# Staphylococcus aureus SAOUHSC_01412 – VWFA domain-containing protein

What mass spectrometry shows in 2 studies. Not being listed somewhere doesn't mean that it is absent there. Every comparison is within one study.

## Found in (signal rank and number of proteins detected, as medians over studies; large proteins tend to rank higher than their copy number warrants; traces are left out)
  cultured cells  no. 1000 of 1500 (1 study)

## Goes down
  monensin-resistant mutant 1 vs susceptible parent strain — Staphylococcus aureus USA300 JE2 strains grown in Mueller-Hinton broth — 1.5-fold (n=2)
  monensin-resistant mutant 2 vs susceptible parent strain — Staphylococcus aureus USA300 JE2 strains grown in Mueller-Hinton broth — 1.3-fold (n=2)